**B6SIG5 Triosephosphate isomerase_ cytosolic in Zea mays**

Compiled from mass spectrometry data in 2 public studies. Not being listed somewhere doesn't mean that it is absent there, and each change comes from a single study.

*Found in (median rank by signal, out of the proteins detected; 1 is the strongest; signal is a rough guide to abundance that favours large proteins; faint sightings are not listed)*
callus [#62 of 1400 (1 study)]
embryo [#100 of 1700 (1 study)]
root [#500 of 5200 (1 study)]

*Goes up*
callus induced from immature embryo (one month) vs immature embryo, in callus induced in culture from immature zygotic embryos of maize Tuxpeño VS-535 vs immature zygotic embryos of maize Tuxpeño VS-535: 1.5× (n=3)